Arsenate reductase (BP2344), Bordetella pertussis

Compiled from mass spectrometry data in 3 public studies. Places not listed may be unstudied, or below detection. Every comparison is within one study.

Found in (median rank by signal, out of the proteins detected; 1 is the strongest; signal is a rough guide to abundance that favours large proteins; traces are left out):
- cultured cells | rank 620 of 1900 (2 studies, 480 to 760)

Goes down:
- Bordetella pertussis Tohama I cultured in Steiner-Scholte medium; hfq deletion vs wild type, both in iron-depleted medium: quantified only in WT iron-depleted (n=4)
- Bordetella pertussis Tohama I cultured in Steiner-Scholte medium; iron-depleted vs iron-replete medium, hfq mutant: quantified only in hfq mutant iron-replete (n=4)